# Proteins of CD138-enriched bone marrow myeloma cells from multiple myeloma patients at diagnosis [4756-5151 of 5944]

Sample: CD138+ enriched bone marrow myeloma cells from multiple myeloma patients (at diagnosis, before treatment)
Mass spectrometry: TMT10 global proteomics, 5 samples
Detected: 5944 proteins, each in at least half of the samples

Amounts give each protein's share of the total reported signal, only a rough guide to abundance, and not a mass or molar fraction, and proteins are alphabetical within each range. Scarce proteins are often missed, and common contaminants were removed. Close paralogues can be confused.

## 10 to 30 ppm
symbol,protein
AACS,Acetoacetyl-CoA synthetase
AAGAB,Alpha- and gamma-adaptin-binding protein p34
AATF,Protein AATF
ABR,Active breakpoint cluster region-related protein
ABT1,Activator of basal transcription 1
ACSS3,"Acyl-CoA synthetase short-chain family member 3, mitochondrial"
ACTR1B,Beta-centractin
ACTR5,Actin-related protein 5
ADAM17,Disintegrin and metalloproteinase domain-containing protein 17
AK6,Adenylate kinase isoenzyme 6
AKR1D1,Aldo-keto reductase family 1 member D1
ALOX12,Polyunsaturated fatty acid lipoxygenase ALOX12
ALPL,"Alkaline phosphatase, tissue-nonspecific isozyme"
AMPD1,AMP deaminase 1
ANKRD13A,Ankyrin repeat domain-containing protein 13A
ANP32E,Acidic leucine-rich nuclear phosphoprotein 32 family member E
AP4B1,AP-4 complex subunit beta-1
APOA2,Apolipoprotein A-II
ARHGAP12,Rho GTPase-activating protein 12
ARHGEF40,Rho guanine nucleotide exchange factor 40
ARL3,ADP-ribosylation factor-like protein 3
ATAD2,ATPase family AAA domain-containing protein 2
ATF7,Cyclic AMP-dependent transcription factor ATF-7
ATL1,Atlastin-1
ATP1B3,Sodium/potassium-transporting ATPase subunit beta-3
ATP6V0A2,V-type proton ATPase 116 kDa subunit a 2
ATXN1L,Ataxin-1-like
AURKB,Aurora kinase B
B4GALT1,"Beta-1,4-galactosyltransferase 1"
B4GALT3,"Beta-1,4-galactosyltransferase 3"
BAG3,BAG family molecular chaperone regulator 3
BCAS3,BCAS3 microtubule associated cell migration factor
BCAT1,"Branched-chain-amino-acid aminotransferase, cytosolic"
BCL2L13,Bcl-2-like protein 13
BIN1,Myc box-dependent-interacting protein 1
BIRC2/BIRC3,Baculoviral IAP repeat-containing protein 2
BLOC1S2,Biogenesis of lysosome-related organelles complex 1 subunit 2
BLOC1S3,Biogenesis of lysosome-related organelles complex 1 subunit 3
BRAP,BRCA1-associated protein
BRCC3,Lys-63-specific deubiquitinase BRCC36
BTN3A1,Butyrophilin subfamily 3 member A1
C19orf47,Uncharacterized protein C19orf47
C2CD2L,Phospholipid transfer protein C2CD2L
C9,Complement component C9
CACTIN,Splicing factor Cactin
CAMLG,Guided entry of tail-anchored proteins factor CAMLG
CARMIL2,"Capping protein, Arp2/3 and myosin-I linker protein 2"
CBX1,Chromobox protein homolog 1
CCDC102A,Coiled-coil domain-containing protein 102A
CCDC167,Coiled-coil domain-containing protein 167
CCDC59,Thyroid transcription factor 1-associated protein 26
CCNH,Cyclin-H
CCNYL1/CCNY,Cyclin-Y-like protein 1
CD4,T-cell surface glycoprotein CD4
CD99,CD99 antigen
CDA,Cytidine deaminase
CEBPE/CEBPD,CCAAT/enhancer-binding protein epsilon
CEP250,Centrosome-associated protein CEP250
CFAP20,Cilia- and flagella-associated protein 20
CFB,Complement factor B
CHAF1A,Chromatin assembly factor 1 subunit A
CHD8,Chromodomain-helicase-DNA-binding protein 8
CISD3,"CDGSH iron-sulfur domain-containing protein 3, mitochondrial"
CLN5,Bis(monoacylglycero)phosphate synthase CLN5
CLP1,Polyribonucleotide 5'-hydroxyl-kinase Clp1
CNOT6L,CCR4-NOT transcription complex subunit 6-like
CNTROB,Centrobin
COQ3,"Ubiquinone biosynthesis O-methyltransferase, mitochondrial"
COQ6,"Ubiquinone biosynthesis monooxygenase COQ6, mitochondrial"
CPEB4/CPEB2,Cytoplasmic polyadenylation element-binding protein 4
CR1/CR1L,Complement receptor type 1
CRBN,Protein cereblon
CRTAP,Cartilage-associated protein
CSNK1D,Casein kinase I isoform delta
CTBP2,C-terminal-binding protein 2
CTDSPL2,CTD small phosphatase-like protein 2
CTHRC1,Collagen triple helix repeat-containing protein 1
CTNNB1/JUP,Catenin beta-1
CUTC,Copper homeostasis protein cutC homolog
CWC22,Pre-mRNA-splicing factor CWC22 homolog
CWC27,Spliceosome-associated protein CWC27 homolog
CYB5R4,Cytochrome b5 reductase 4
CYTH1,Cytohesin-1
DDX52,Probable ATP-dependent RNA helicase DDX52
DDX55,ATP-dependent RNA helicase DDX55
DECR2,"Peroxisomal 2,4-dienoyl-CoA reductase [(3E)-enoyl-CoA-producing]"
DEPDC5,GATOR1 complex protein DEPDC5
DESI1,Desumoylating isopeptidase 1
DGCR8,Microprocessor complex subunit DGCR8
DNAJB6,DnaJ homolog subfamily B member 6
DNAJC12,DnaJ homolog subfamily C member 12
DNAJC17,DnaJ homolog subfamily C member 17
DPH6,Diphthine--ammonia ligase
DPP8,Dipeptidyl peptidase 8
DUS2,tRNA-dihydrouridine(20) synthase [NAD(P)+]-like
DUSP12,Dual specificity protein phosphatase 12
DUSP22,Dual specificity protein phosphatase 22
DUSP23,Dual specificity protein phosphatase 23
DYRK1A/DYRK1B/DYRK2,Dual specificity tyrosine-phosphorylation-regulated kinase 1A
EIF4ENIF1,Eukaryotic translation initiation factor 4E transporter
EP300,Histone acetyltransferase p300
EPB41L3,Band 4.1-like protein 3
ERAL1,"GTPase Era, mitochondrial"
ERCC1,DNA excision repair protein ERCC-1
ERCC3,General transcription and DNA repair factor IIH helicase/translocase subunit XPB
ERCC4,DNA repair endonuclease XPF
ESS2,Splicing factor ESS-2 homolog
FAM98C,Protein FAM98C
FBP2,"Fructose-1,6-bisphosphatase isozyme 2"
FBXL18,F-box/LRR-repeat protein 18
FBXO7,F-box only protein 7
FBXW11,F-box/WD repeat-containing protein 11
FGFR3/FGFR1,Fibroblast growth factor receptor 3
FGL2,Fibroleukin
FKBP7,Peptidyl-prolyl cis-trans isomerase FKBP7
FLNC,Filamin-C
FMN1,Formin-1
GAMT,Guanidinoacetate N-methyltransferase
GEMIN4,Gem-associated protein 4
GEMIN6,Gem-associated protein 6
GLA,Alpha-galactosidase A
GLB1,Beta-galactosidase
GOLGA1,Golgin subfamily A member 1
GRAMD4,GRAM domain-containing protein 4
GRWD1,Glutamate-rich WD repeat-containing protein 1
GSTM3,Glutathione S-transferase Mu 3
GTSF1,Gametocyte-specific factor 1
GZMB,Granzyme B
HDAC1,Histone deacetylase 1
HECTD4,Probable E3 ubiquitin-protein ligase HECTD4
HELLS,Lymphoid-specific helicase
HELZ2,3'-5' exoribonuclease HELZ2
HERC1,Probable E3 ubiquitin-protein ligase HERC1
HLA-G,"HLA class I histocompatibility antigen, alpha chain G"
HMGCS1,"Hydroxymethylglutaryl-CoA synthase, cytoplasmic"
HMGN2,Non-histone chromosomal protein HMG-17
HPDL,4-hydroxyphenylpyruvate dioxygenase-like protein
HPS6,BLOC-2 complex member HPS6
HSBP1,Heat shock factor-binding protein 1
HUS1,Checkpoint protein HUS1
ICAM5,Intercellular adhesion molecule 5
IGHMBP2,DNA-binding protein SMUBP-2
IGHV3-9,Immunoglobulin heavy variable 3-9
IGSF8,Immunoglobulin superfamily member 8
IL2RG,Cytokine receptor common subunit gamma
IMPA2,Inositol monophosphatase 2
INO80,Chromatin-remodeling ATPase INO80
IRAG1,"Inositol 1,4,5-triphosphate receptor associated 1"
IREB2,Iron-responsive element-binding protein 2
ITIH4,Inter-alpha-trypsin inhibitor heavy chain H4
JADE2,E3 ubiquitin-protein ligase Jade-2
JARID2,Protein Jumonji
KALRN,Kalirin
KDM1B,Lysine-specific histone demethylase 2
KDM6A,Lysine-specific demethylase 6A
KHDC4,KH homology domain-containing protein 4
KHK,Ketohexokinase
KHNYN,Protein KHNYN
KIFC1,Kinesin-like protein KIFC1
KMT2B,Histone-lysine N-methyltransferase 2B
KNOP1,Lysine-rich nucleolar protein 1
KTI12,Protein KTI12 homolog
LAMP2,Lysosome-associated membrane glycoprotein 2
LAMP5,Lysosome-associated membrane glycoprotein 5
LDB1/LDB2,LIM domain-binding protein 1
LILRB1,Leukocyte immunoglobulin like receptor B1
LILRB4,Leukocyte immunoglobulin like receptor B4
LMBRD2,G-protein coupled receptor-associated protein LMBRD2
LMO7,LIM domain only protein 7
LNPK,Endoplasmic reticulum junction formation protein lunapark
LPCAT3,Lysophospholipid acyltransferase 5
LPIN2,Phosphatidate phosphatase LPIN2
LRG1,Leucine-rich alpha-2-glycoprotein
LSM1,U6 snRNA-associated Sm-like protein LSm1
LSR,Lipolysis-stimulated lipoprotein receptor
LY6G6F,Lymphocyte antigen 6 complex locus protein G6f
LYST,Lysosomal-trafficking regulator
MAP2K4,Dual specificity mitogen-activated protein kinase kinase 4
MARCKSL1,MARCKS-related protein
MAZ,Myc-associated zinc finger protein
MBD3,Methyl-CpG-binding domain protein 3
MBIP,MAP3K12-binding inhibitory protein 1
MBLAC2,Acyl-coenzyme A thioesterase MBLAC2
MBOAT7,Membrane-bound acylglycerophosphatidylinositol O-acyltransferase MBOAT7
MCRS1,Microspherule protein 1
MED29,Mediator of RNA polymerase II transcription subunit 29
MED4,Mediator of RNA polymerase II transcription subunit 4
METTL2B/METTL2A,tRNA N(3)-cytidine methyltransferase METTL2B
MICAL3,[F-actin]-monooxygenase MICAL3
MLH1,DNA mismatch repair protein Mlh1
MLLT1,Protein ENL
MLST8,Target of rapamycin complex subunit LST8
MOB1B/MOB1A,MOB kinase activator 1B
MRGBP,MRG/MORF4L-binding protein
MRPL20,Large ribosomal subunit protein bL20m
MRPL49,Large ribosomal subunit protein mL49
MTCH1,Mitochondrial carrier homolog 1
MTFP1,Mitochondrial fission process protein 1
MTMR6,"Phosphatidylinositol-3,5-bisphosphate 3-phosphatase MTMR6"
MTSS1,Protein MTSS 1
MTUS1,Microtubule-associated tumor suppressor 1
MYBPC2,"Myosin-binding protein C, fast-type"
MYL3,Myosin light chain 3
NAA35,"N-alpha-acetyltransferase 35, NatC auxiliary subunit"
NAAA,N-acylethanolamine-hydrolyzing acid amidase
NAP1L1,Nucleosome assembly protein 1 like 1
NCEH1,Neutral cholesterol ester hydrolase 1
NCK2,Cytoplasmic protein NCK2
NCOA3,Nuclear receptor coactivator 3
NDUFAF7,"Protein arginine methyltransferase NDUFAF7, mitochondrial"
NEO1,Neogenin
NF2,Merlin
NFKBIE,NF-kappa-B inhibitor epsilon
NFRKB,Nuclear factor related to kappa-B-binding protein
NIBAN2,Protein Niban 2
NLE1,Notchless protein homolog 1
NOC4L,Nucleolar complex protein 4 homolog
NOL12,Nucleolar protein 12
NOL9,Polynucleotide 5'-hydroxyl-kinase NOL9
NOMO1,BOS complex subunit NOMO1
NPAT,Protein NPAT
NRGN,Neurogranin
NSMCE3,Non-structural maintenance of chromosomes element 3 homolog
NT5C,"5'(3')-deoxyribonucleotidase, cytosolic type"
NT5C3B,7-methylguanosine phosphate-specific 5'-nucleotidase
OASL,2'-5'-oligoadenylate synthase-like protein
OLR1,Oxidized low-density lipoprotein receptor 1
ORC5,Origin recognition complex subunit 5
ORM2/ORM1,Alpha-1-acid glycoprotein 2
OSBPL10,Oxysterol-binding protein-related protein 10
OSBPL2,Oxysterol-binding protein-related protein 2
OSBPL3,Oxysterol-binding protein-related protein 3
OVCA2,Esterase OVCA2
PARD3,Partitioning defective 3 homolog
PARG,Poly(ADP-ribose) glycohydrolase
PCMTD1,Protein-L-isoaspartate O-methyltransferase domain-containing protein 1
PDE5A,"cGMP-specific 3',5'-cyclic phosphodiesterase"
PDZD8,PDZ domain-containing protein 8
PGGT1B,Geranylgeranyl transferase type-1 subunit beta
PGM5,Phosphoglucomutase-like protein 5
PHF2,Lysine-specific demethylase PHF2
PHF23,PHD finger protein 23
PHKA1,"Phosphorylase b kinase regulatory subunit alpha, skeletal muscle isoform"
PI4KB,Phosphatidylinositol 4-kinase beta
PIK3CG,"Phosphatidylinositol 4,5-bisphosphate 3-kinase catalytic subunit gamma isoform"
PIP5K1A,Phosphatidylinositol 4-phosphate 5-kinase type-1 alpha
PIR,Pirin
PITHD1,PITH domain-containing protein 1
PLD4,5'-3' exonuclease PLD4
PLK1,Serine/threonine-protein kinase PLK1
PLS3,Plastin-3
PLXNA1/PLXNA4/PLXNA2/…,Plexin-A1
POLG,DNA polymerase subunit gamma-1
POLG2,DNA polymerase subunit gamma-2
POLR2D,DNA-directed RNA polymerase II subunit RPB4
POU2F1/POU2F3,"POU domain, class 2, transcription factor 1"
PPM1B,Protein phosphatase 1B
PPP1R9A,Neurabin-1
PPP4C,Serine/threonine-protein phosphatase 4 catalytic subunit
PPP4R3B,Serine/threonine-protein phosphatase 4 regulatory subunit 3B
PRC1,Protein regulator of cytokinesis 1
PRMT3,Protein arginine N-methyltransferase 3
PRPF39,Pre-mRNA-processing factor 39
PSMG2,Proteasome assembly chaperone 2
PTMS,Parathymosin
RAB3C,Ras-related protein Rab-3C
RAB5A,Ras-related protein Rab-5A
RABAC1,Prenylated Rab acceptor protein 1
RANBP9,Ran-binding protein 9
RAPGEF6,Rap guanine nucleotide exchange factor 6
RAVER2,Ribonucleoprotein PTB-binding 2
RCCD1,RCC1 domain-containing protein 1
RCOR3,REST corepressor 3
REL,Proto-oncogene c-Rel
RERE,Arginine-glutamic acid dipeptide repeats protein
RGS10,Regulator of G-protein signaling 10
RGS19/RGS20/RGS17,Regulator of G-protein signaling 19
RGS3,Regulator of G-protein signaling 3
RHOT2,Mitochondrial Rho GTPase 2
RICTOR,Rapamycin-insensitive companion of mTOR
RIMOC1,RAB7A-interacting MON1-CCZ1 complex subunit 1
RIPOR2,Rho family-interacting cell polarization regulator 2
RNF126,E3 ubiquitin-protein ligase RNF126
RNF169,E3 ubiquitin-protein ligase RNF169
RNPC3,RNA-binding region-containing protein 3
RPA3,Replication protein A 14 kDa subunit
RPL37,Large ribosomal subunit protein eL37
RPUSD4,"Pseudouridylate synthase RPUSD4, mitochondrial"
RRP7A/RRP7BP,Ribosomal RNA-processing protein 7 homolog A
RUFY3,Protein RUFY3
RUNX3/RUNX2,Runt-related transcription factor 3
RXYLT1,Ribitol-5-phosphate xylosyltransferase 1
RYBP,RING1 and YY1-binding protein
SAAL1,Protein SAAL1
SDF2,Stromal cell-derived factor 2
SDHAF4,"Succinate dehydrogenase assembly factor 4, mitochondrial"
SEC14L4/SEC14L6,SEC14-like protein 4
SEC16B,Protein transport protein Sec16B
SELENOK,Selenoprotein K
SENP3,Sentrin-specific protease 3
SERPINB8,Serpin B8
SGF29,SAGA-associated factor 29
SH3BP2,SH3 domain-binding protein 2
SH3BP5L,SH3 domain-binding protein 5-like
SIK3,Serine/threonine-protein kinase SIK3
SIN3B,Paired amphipathic helix protein Sin3b
SINHCAF,SIN3-HDAC complex-associated factor
SLBP,Histone RNA hairpin-binding protein
SLC12A2,Solute carrier family 12 member 2
SLC16A7,Monocarboxylate transporter 2
SLC1A4,Neutral amino acid transporter A
SLC25A40,Mitochondrial glutathione transporter SLC25A40
SLC44A1,Choline transporter-like protein 1
SLFN14,Protein SLFN14
SMC6,Structural maintenance of chromosomes protein 6
SMG8,Nonsense-mediated mRNA decay factor SMG8
SMN1,Survival motor neuron protein
SNAPIN,SNARE-associated protein Snapin
SNRNP27,U4/U6.U5 small nuclear ribonucleoprotein 27 kDa protein
SNX4,Sorting nexin-4
SPG21,Maspardin
SSX1/SSX8P,Protein SSX1
STK17B,Serine/threonine-protein kinase 17B
STK39,STE20/SPS1-related proline-alanine-rich protein kinase
STX11,Syntaxin-11
STX3,Syntaxin-3
STXBP5,Syntaxin-binding protein 5
SUMF1,Formylglycine-generating enzyme
SUMO3/SUMO4,Small ubiquitin-related modifier 3
SUV39H1,Histone-lysine N-methyltransferase SUV39H1
SYNJ1,Synaptojanin-1
TAF10,Transcription initiation factor TFIID subunit 10
TAF4,Transcription initiation factor TFIID subunit 4
TAF8,Transcription initiation factor TFIID subunit 8
TAMM41,"Phosphatidate cytidylyltransferase, mitochondrial"
TBC1D10C,Carabin
TBC1D22A/TBC1D22B,TBC1 domain family member 22A
TBC1D24,TBC1 domain family member 24
TBRG4,FAST kinase domain-containing protein 4
TDP2,Tyrosyl-DNA phosphodiesterase 2
TDRKH,Tudor and KH domain-containing protein
TECPR1,Tectonin beta-propeller repeat-containing protein 1
TERF2,Telomeric repeat-binding factor 2
TESC,Calcineurin B homologous protein 3
TFB1M,"Dimethyladenosine transferase 1, mitochondrial"
TFE3/TFEC/MITF,Transcription factor E3
THADA,tRNA (32-2'-O)-methyltransferase regulator THADA
TIMMDC1,"Complex I assembly factor TIMMDC1, mitochondrial"
TIMP1,Metalloproteinase inhibitor 1
TLE4,Transducin-like enhancer protein 4
TLE5,TLE family member 5
TLK1,Serine/threonine-protein kinase tousled-like 1
TMEM143,Transmembrane protein 143
TMEM201,Transmembrane protein 201
TMEM223,Transmembrane protein 223
TMEM238,Transmembrane protein 238
TMEM245,Transmembrane protein 245
TNIP2,TNFAIP3-interacting protein 2
TOP3A,DNA topoisomerase 3-alpha
TP53I3,Quinone oxidoreductase PIG3
TPRG1L,Tumor protein p63-regulated gene 1-like protein
TRABD,TraB domain-containing protein
TRAPPC1,Trafficking protein particle complex subunit 1
TRAPPC14,Trafficking protein particle complex subunit 14
TRMT10A,tRNA methyltransferase 10 homolog A
TRMT11,tRNA (guanine(10)-N(2))-methyltransferase TRMT11
TRPV2,Transient receptor potential cation channel subfamily V member 2
TTC13,Tetratricopeptide repeat protein 13
TTC19,"Tetratricopeptide repeat protein 19, mitochondrial"
TTC7A,Tetratricopeptide repeat protein 7A
TTI2,TELO2-interacting protein 2
TUBB4A,Tubulin beta-4A chain
TUBGCP4,Gamma-tubulin complex component 4
UBL7,Ubiquitin-like protein 7
UBN2,Ubinuclein-2
UHRF2,E3 ubiquitin-protein ligase UHRF2
UPRT,Uracil phosphoribosyltransferase homolog
USP20,Ubiquitin carboxyl-terminal hydrolase 20
USP25,Ubiquitin carboxyl-terminal hydrolase 25
USP40,Ubiquitin carboxyl-terminal hydrolase 40
UTP11,Probable U3 small nucleolar RNA-associated protein 11
VMAC,Vimentin-type intermediate filament-associated coiled-coil protein
VPS37B,Vacuolar protein sorting-associated protein 37B
WDR41,WD repeat-containing protein 41
WDR7,WD repeat-containing protein 7
WDR76,WD repeat-containing protein 76
WIPI2,WD repeat domain phosphoinositide-interacting protein 2
ZBTB7B,Zinc finger and BTB domain-containing protein 7B
ZFX/ZFY,Zinc finger X-chromosomal protein
ZMIZ1/ZMIZ2,Zinc finger MIZ domain-containing protein 1
ZNF280C,Zinc finger protein 280C
ZNF281,Zinc finger protein 281
ZNF318,Zinc finger protein 318
ZNF428,Zinc finger protein 428
ZNF691,Zinc finger protein 691
ZSWIM8,Zinc finger SWIM domain-containing protein 8